## Gallus gallus DPY19L3 Uncharacterized protein [E1BQM9]

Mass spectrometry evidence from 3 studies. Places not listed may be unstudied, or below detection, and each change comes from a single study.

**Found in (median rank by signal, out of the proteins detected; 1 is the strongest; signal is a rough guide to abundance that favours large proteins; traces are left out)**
- chondrogenic micromass culture; rank 4000 of 5900 (1 study)
- brain; rank 4300 of 6300 (1 study)

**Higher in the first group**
- chondrogenic micromass cultures from chicken embryonic limb bud chondroprogenitor cells | day 6 vs day 1 of chondrogenic culture | 1.9x (n=3)

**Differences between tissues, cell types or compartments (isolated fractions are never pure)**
- Gallus gallus embryo cells | migrasomes (collagen) vs cell body | 3.6x higher (n=3)
- Gallus gallus embryo cells | migrasomes (trypsin) vs cell body | 2.9x higher (n=2)